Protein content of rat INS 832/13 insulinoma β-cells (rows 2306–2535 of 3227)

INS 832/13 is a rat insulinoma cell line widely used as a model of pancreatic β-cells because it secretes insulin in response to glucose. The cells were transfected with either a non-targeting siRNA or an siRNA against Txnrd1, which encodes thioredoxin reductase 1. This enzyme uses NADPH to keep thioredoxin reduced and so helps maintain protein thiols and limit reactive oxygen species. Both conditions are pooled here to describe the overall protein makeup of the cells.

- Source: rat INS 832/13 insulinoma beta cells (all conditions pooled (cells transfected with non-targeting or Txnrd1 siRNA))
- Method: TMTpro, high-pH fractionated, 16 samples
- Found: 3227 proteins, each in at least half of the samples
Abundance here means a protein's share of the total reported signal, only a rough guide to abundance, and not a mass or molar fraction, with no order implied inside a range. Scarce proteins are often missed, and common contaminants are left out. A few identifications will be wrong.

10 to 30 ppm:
- Abca3, Phospholipid-transporting ATPase ABCA3 [A0A0G2K1Q8]
- Acot2/Acot1, Acyl-coenzyme A thioesterase 2, mitochondrial [O55171]
- Adam10, Disintegrin and metalloproteinase domain-containing protein 10 [Q10743]
- Adam15, Disintegrin and metalloproteinase domain-containing protein 15 [Q9QYV0]
- Adarb1, Double-stranded RNA-specific editase 1 [P51400]
- Adgrl2, Adhesion G protein-coupled receptor L2 [O88923]
- Aen, Apoptosis-enhancing nuclease [B2GUW6]
- Akap1, A-kinase anchor protein 1, mitochondrial [O88884]
- Akr1e2, 1,5-anhydro-D-fructose reductase [Q5U1Y4]
- Aldoc, Fructose-bisphosphate aldolase C [P09117]
- Alg10b, Dol-P-Glc:Glc(2)Man(9)GlcNAc(2)-PP-Dol alpha-1,2-glucosyltransferase [O88788]
- Apaf1, Apoptotic protease-activating factor 1 [Q9EPV5]
- Apbb1, Amyloid beta precursor protein binding family B member 1 [P46933]
- Araf, Serine/threonine-protein kinase A-Raf [P14056]
- Arfrp1, ADP-ribosylation factor-related protein 1 [Q63055]
- Arid4b, AT-rich interactive domain-containing protein 4B [Q9JKB5]
- Arl5a, ADP-ribosylation factor-like protein 5A [P51646]
- Armc9, LisH domain-containing protein ARMC9 [A1A5P5]
- Atg5, Autophagy protein 5 [Q3MQ06]
- Atp2b3, Plasma membrane calcium-transporting ATPase 3 [Q64568]
- Atp7a, Copper-transporting ATPase 1 [P70705]
- Bckdha, 2-oxoisovalerate dehydrogenase subunit alpha, mitochondrial [P11960]
- Bet1l, BET1-like protein [O35152]
- Bloc1s1, Biogenesis of lysosome-related organelles complex 1 subunit 1 [D3ZKU7]
- Brsk2, Serine/threonine-protein kinase BRSK2 [D3ZML2]
- Bsn, Protein bassoon [O88778]
- Cadm4, Cell adhesion molecule 4 [Q1WIM1]
- Cald1, Non-muscle caldesmon [Q62736]
- Camk2d, Calcium/calmodulin-dependent protein kinase type II subunit delta [P15791]
- Camlg, Guided entry of tail-anchored proteins factor CAMLG [Q6DGG9]
- Casr, Extracellular calcium-sensing receptor [P48442]
- Cc2d1a, Coiled-coil and C2 domain-containing protein 1A [Q66HA5]
- Ccdc50, Coiled-coil domain-containing protein 50 [Q810U0]
- Ccdc90b, Coiled-coil domain-containing protein 90B, mitochondrial [Q4V897]
- Cdc26, Anaphase-promoting complex subunit CDC26 [Q6YDN7]
- Cdc27, Cell division cycle protein 27 homolog [Q4V8A2]
- Cdca7l, Cell division cycle-associated 7-like protein [Q4G059]
- Cdk7, Cyclin-dependent kinase 7 [P51952]
- Cenpl, Centromere protein L [Q3ZAU7]
- Cenpu, Centromere protein U [Q4V8G7]
- Cfap36, Cilia- and flagella-associated protein 36 [Q4V8E4]
- Cfap418, Cilia- and flagella-associated protein 418 [Q6AY71]
- Chp1, Calcineurin B homologous protein 1 [P61023]
- Chst11, Carbohydrate sulfotransferase 11 [P69478]
- Clu, Clusterin [P05371]
- Cnot11, CCR4-NOT transcription complex subunit 11 [B0BNA9]
- Coq4, Ubiquinone biosynthesis protein COQ4 homolog, mitochondrial [Q4FZU1]
- Cox6a1, Cytochrome c oxidase subunit 6A1, mitochondrial [P10818]
- Creld2, Protein disulfide isomerase Creld2 [Q4G063]
- Crip1, Cysteine-rich protein 1 [P63255]
- Csnk1g3/Csnk1g1/Csnk1g2, Casein kinase I isoform gamma-3 [Q62763]
- Cyp4f4/Cyp4f1/Cyp4f3, Cytochrome P450 4F4 [P51869]
- Dars2, Aspartate--tRNA ligase, mitochondrial [Q3KRD0]
- Dclk2, Serine/threonine-protein kinase DCLK2 [Q5MPA9]
- Ddx52, Probable ATP-dependent RNA helicase DDX52 [Q99PT0]
- Dgkz, Diacylglycerol kinase zeta [O08560]
- Dhodh, Dihydroorotate dehydrogenase (quinone), mitochondrial [Q63707]
- Dnajc17, DnaJ homolog subfamily C member 17 [D3ZSC8]
- Dnm1, Dynamin-1 [P21575]
- Dpp6, A-type potassium channel modulatory protein DPP6 [P46101]
- Dr1, Protein Dr1 [Q5XI68]
- Dtnbp1, Dysbindin [Q5M834]
- Efnb1, Ephrin-B1 [P52796]
- Ehd3, EH domain-containing protein 3 [Q8R491]
- Eif2ak4, eIF-2-alpha kinase GCN2 [D4A7V9]
- Eipr1, EARP and GARP complex-interacting protein 1 [Q5PPK9]
- Elp6, Elongator complex protein 6 [B2RYG8]
- Eogt, EGF domain-specific O-linked N-acetylglucosamine transferase [Q5NDL0]
- Epcam, Epithelial cell adhesion molecule [O55159]
- Fbxo30, F-box only protein 30 [Q5XI67]
- Fdxr, NADPH:adrenodoxin oxidoreductase, mitochondrial [P56522]
- Fhip1b, FHF complex subunit HOOK-interacting protein 1B [Q66H54]
- Fnbp1, Formin-binding protein 1 [Q8R511]
- Foxp1, Forkhead box protein P1 [Q498D1]
- Frk, Tyrosine-protein kinase FRK [Q62662]
- Fyb1, FYN-binding protein 1 [D3ZIE4]
- Gadd45gip1, Large ribosomal subunit protein mL64 [Q5XJW2]
- Gas6, Growth arrest-specific protein 6 [Q63772]
- Gba2, Non-lysosomal glucosylceramidase [Q5M868]
- Ggact, Gamma-glutamylaminecyclotransferase [Q4KM86]
- Ggcx, Vitamin K-dependent gamma-carboxylase [O88496]
- Gk, Glycerol kinase [Q63060]
- Glrx2, Glutaredoxin-2, mitochondrial [Q6AXW1]
- Gorab, RAB6-interacting golgin [B1H222]
- Gpatch4, G patch domain-containing protein 4 [Q566R3]
- Gsk3b, Glycogen synthase kinase-3 beta [P18266]
- Hacl1, 2-hydroxyacyl-CoA lyase 1 [Q8CHM7]
- Haus1, HAUS augmin-like complex subunit 1 [Q9R0A8]
- Hdgfl3, Hepatoma-derived growth factor-related protein 3 [Q923W4]
- Hgh1, Protein HGH1 homolog [Q6AY79]
- Hpgd, 15-hydroxyprostaglandin dehydrogenase [NAD(+)] [O08699]
- Hsd3b7, 3 beta-hydroxysteroid dehydrogenase type 7 [O35048]
- Igbp1, Immunoglobulin-binding protein 1 [O08836]
- Impa2, Inositol monophosphatase 2 [Q8CIN7]
- Inpp5a, Inositol polyphosphate-5-phosphatase A [D3ZZX1]
- Irgm, Immunity-related GTPase family M protein [Q6AYC2]
- Isg20l2, Interferon-stimulated 20 kDa exonuclease-like 2 [Q6AXU3]
- Kcnj11, ATP-sensitive inward rectifier potassium channel 11 [P70673]
- Klc3, Kinesin light chain 3 [Q68G30]
- Klhdc10, Kelch domain-containing protein 10 [Q5U3Y0]
- Knstrn, Small kinetochore-associated protein [Q6AXN6]
- Kti12, Protein KTI12 homolog [Q5I0L7]
- Limk1, LIM domain kinase 1 [P53669]
- Lrp1, Prolow-density lipoprotein receptor-related protein 1 [G3V928]
- Mafg, Transcription factor MafG [Q76MX4]
- Maip1, m-AAA protease-interacting protein 1, mitochondrial [Q6AY04]
- Map3k7, Mitogen-activated protein kinase kinase kinase 7 [P0C8E4]
- Mapk8, Mitogen-activated protein kinase 8 [P49185]
- Mapk8ip1, C-Jun-amino-terminal kinase-interacting protein 1 [Q9R237]
- Mcf2l, Guanine nucleotide exchange factor DBS [Q63406]
- Mea1, Male-enhanced antigen 1 [Q5FVH7]
- Mecr, Enoyl-[acyl-carrier-protein] reductase, mitochondrial [Q9Z311]
- Med22, Mediator of RNA polymerase II transcription subunit 22 [A0JPN6]
- Mettl26, Methyltransferase-like 26 [Q497C3]
- Mff, Mitochondrial fission factor [Q4KM98]
- Mif4gd, MIF4G domain-containing protein [Q6AXU7]
- Mllt11, Protein AF1q [Q5M971]
- Mnx1, Motor neuron and pancreas homeobox 1 [M0R6D8]
- Mrpl30, Large ribosomal subunit protein uL30m [P0C2C1]
- Msra, Mitochondrial peptide methionine sulfoxide reductase [Q923M1]
- Mt-nd4, NADH-ubiquinone oxidoreductase chain 4 [P05508]
- Mterf3, Transcription termination factor 3, mitochondrial [Q6P6Q6]
- Mtfr1l, Mitochondrial fission regulator 1-like [Q5XII9]
- Mtmr3, Phosphatidylinositol-3,5-bisphosphate 3-phosphatase MTMR3 [Q5PQT2]
- Myo5b, Unconventional myosin-Vb [P70569]
- Myt1l, Myelin transcription factor 1-like protein [P70475]
- Nanp, N-acylneuraminate-9-phosphatase [Q5M969]
- Naxd, ATP-dependent (S)-NAD(P)H-hydrate dehydratase [D4AAT7]
- Ncs1, Neuronal calcium sensor 1 [P62168]
- Ndel1, Nuclear distribution protein nudE-like 1 [Q78PB6]
- Ndufv3, NADH dehydrogenase [ubiquinone] flavoprotein 3, mitochondrial [Q6PCU8]
- Necap2, Adaptin ear-binding coat-associated protein 2 [Q6P756]
- Nek7, Serine/threonine-protein kinase Nek7 [D3ZBE5]
- Nf2, Merlin [Q63648]
- Nfatc2ip, NFATC2-interacting protein [Q6AYG7]
- Nfyb, Nuclear transcription factor Y subunit beta [P63140]
- Nkap, NF-kappa-B-activating protein [Q4V7C9]
- Nol3, Nucleolar protein 3 [Q62881]
- Nptn, Neuroplastin [P97546]
- Nrm, Nurim [Q6MG14]
- Nsrp1, Nuclear speckle splicing regulatory protein 1 [Q4FZU3]
- Nt5e, 5'-nucleotidase [P21588]
- Numbl, Numb-like protein [A1L1I3]
- Orc2, Origin recognition complex subunit 2 [Q75PQ8]
- Osgep, tRNA N6-adenosine threonylcarbamoyltransferase [Q9WVS2]
- Parl, Presenilin-associated rhomboid-like protein, mitochondrial [Q3B8P0]
- Pclo, Protein piccolo [Q9JKS6]
- Pcyt1b, Choline-phosphate cytidylyltransferase B [Q9QZC4]
- Pdrg1, p53 and DNA damage-regulated protein 1 [Q642A0]
- Pdxp, Chronophin [Q8VD52]
- Phactr1, Phosphatase and actin regulator 1 [P62024]
- Phka1, Phosphorylase b kinase regulatory subunit alpha, skeletal muscle isoform [Q64649]
- Pi4kb, Phosphatidylinositol 4-kinase beta [O08561]
- Pias2, E3 SUMO-protein ligase PIAS2 [Q6AZ28]
- Pik3r1, Phosphatidylinositol 3-kinase regulatory subunit alpha [Q63787]
- Pik3r4, Phosphoinositide 3-kinase regulatory subunit 4 [P0C0R5]
- Pja2, E3 ubiquitin-protein ligase Praja-2 [Q63364]
- Pno1, RNA-binding protein PNO1 [Q6VBQ8]
- Pnpla8, Calcium-independent phospholipase A2-gamma [D3ZRC4]
- Pop4, Ribonuclease P protein subunit p29 [Q5M882]
- Pou2f1/Pou2f3, POU domain, class 2, transcription factor 1 [P31503]
- Ppil3, Peptidyl-prolyl cis-trans isomerase-like 3 [Q812D3]
- Ppip5k1, Inositol hexakisphosphate and diphosphoinositol-pentakisphosphate kinase 1 [P0C644]
- Ppm1h, Protein phosphatase 1H [Q5M821]
- Ppp1r14b, Protein phosphatase 1 regulatory subunit 14B [Q8K3F3]
- Ppp3cb, Serine/threonine-protein phosphatase 2B catalytic subunit beta isoform [P20651]
- Prpf18, Pre-mRNA-splicing factor 18 [Q9JKB8]
- Ptcd1, Pentatricopeptide repeat-containing protein 1, mitochondrial [A2VD13]
- Ptgfrn, Prostaglandin F2 receptor negative regulator [Q62786]
- Ptpmt1, Phosphatidylglycerophosphatase and protein-tyrosine phosphatase 1 [P0C089]
- Ptprf, Receptor-type tyrosine-protein phosphatase F [Q64604]
- Qki, KH domain-containing RNA-binding protein QKI [Q91XU1]
- Qtrt1, Queuine tRNA-ribosyltransferase catalytic subunit 1 [Q4QR99]
- Rab11fip1, Rab11 family-interacting protein 1 [Q3B7T9]
- Rab27a, Ras-related protein Rab-27A [P23640]
- Rab3c, Ras-related protein Rab-3C [P62824]
- Rab3ip, Rab-3A-interacting protein [Q62739]
- Ralb, Ras-related protein Ral-B [P36860]
- Rasa1, Ras GTPase-activating protein 1 [P50904]
- Rbmx2, RNA-binding motif protein, X-linked 2 [B0BN49]
- Recql5, ATP-dependent DNA helicase Q5 [D4ACP5]
- Rgs10, Regulator of G-protein signaling 10 [P49806]
- Riox1, Ribosomal oxygenase 1 [D3ZU57]
- Rnaseh2a, Ribonuclease H2 subunit A [Q5U209]
- Rpap1, RNA polymerase II-associated protein 1 [Q3T1I9]
- Saraf, Store-operated calcium entry-associated regulatory factor [Q6AYN2]
- Scn3a/Scn9a/Scn2a, Sodium channel protein type 3 subunit alpha [P08104]
- Sdc1, Syndecan-1 [P26260]
- Sdcbp, Syntenin-1 [Q9JI92]
- Serinc1, Serine incorporator 1 [Q7TNK0]
- Skap2, Src kinase-associated phosphoprotein 2 [Q920G0]
- Slc12a7, Solute carrier family 12 member 7 [Q5RK27]
- Slc27a1, Long-chain fatty acid transport protein 1 [P97849]
- Slc35e1, Solute carrier family 35 member E1 [P0C6B1]
- Smad2, Mothers against decapentaplegic homolog 2 [O70436]
- Snupn, Snurportin-1 [Q68FP5]
- Spast, Spastin [B2RYN7]
- Specc1l, Cytospin-A [Q2KN99]
- Spn, Leukosialin [P13838]
- Sptlc2, Serine palmitoyltransferase 2 [Q3B7D2]
- Sqstm1, Sequestosome-1 [O08623]
- Stc1, Stanniocalcin-1 [P97574]
- Stk10, Serine/threonine-protein kinase 10 [E9PTG8]
- Stk39, STE20/SPS1-related proline-alanine-rich protein kinase [O88506]
- Stx17, Syntaxin-17 [Q9Z158]
- Stx6, Syntaxin-6 [Q63635]
- Taok1, Serine/threonine-protein kinase TAO1 [O88664]
- Tfb2m, Dimethyladenosine transferase 2, mitochondrial [Q5U2T7]
- Timm8b, Mitochondrial import inner membrane translocase subunit Tim8 B [P62078]
- Tk1, Thymidine kinase, cytosolic [P27158]
- Tmem30a, Cell cycle control protein 50A [Q6AY41]
- Tor1aip1, Torsin-1A-interacting protein 1 [Q5PQX1]
- Trim3, Tripartite motif-containing protein 3 [O70277]
- Trip10, Cdc42-interacting protein 4 [P97531]
- Trmt10a, tRNA methyltransferase 10 homolog A [Q4KLI2]
- Trmt11, tRNA (guanine(10)-N(2))-methyltransferase TRMT11 [Q7TNK6]
- Ttc19, Tetratricopeptide repeat protein 19, mitochondrial [D4A6D7]
- Ttc5, Tetratricopeptide repeat protein 5 [Q5BK48]
- Tut1, Speckle targeted PIP5K1A-regulated poly(A) polymerase [Q3MHT4]
- Txnip, Thioredoxin-interacting protein [Q5M7W1]
- Tyms, Thymidylate synthase [P45352]
- Uqcrh, Cytochrome b-c1 complex subunit 6, mitochondrial [Q5M9I5]
- Vti1b, Vesicle transport through interaction with t-SNAREs homolog 1B [P58200]
- Wasf1, Actin-binding protein WASF1 [Q5BJU7]
- Washc1, WASH complex subunit 1 [B2RYF7]
- Xpnpep3, Xaa-Pro aminopeptidase 3 [B5DEQ3]
- Zbtb10, Zinc finger and BTB domain-containing protein 10 [Q9WTY8]
- Zfand6, AN1-type zinc finger protein 6 [Q6DGF4]
- Zkscan1, Zinc finger protein with KRAB and SCAN domains 1 [Q4KLI1]
- Znf652, Zinc finger protein 652 [A1L1J6]